**Bos taurus LARP4 protein (LARP4)**

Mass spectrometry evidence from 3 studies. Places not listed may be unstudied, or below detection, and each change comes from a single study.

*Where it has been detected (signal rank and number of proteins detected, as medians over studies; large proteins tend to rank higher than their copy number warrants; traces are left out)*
* MDBK cells; no. 680 of 3100 (1 study)
* MDBK cells (Bos taurus with Caprine alphaherpesvirus 1); no. 690 of 3100 (1 study)
* granulosa cells; no. 2500 of 4100 (1 study)
* myoblasts; no. 3300 of 4800 (1 study)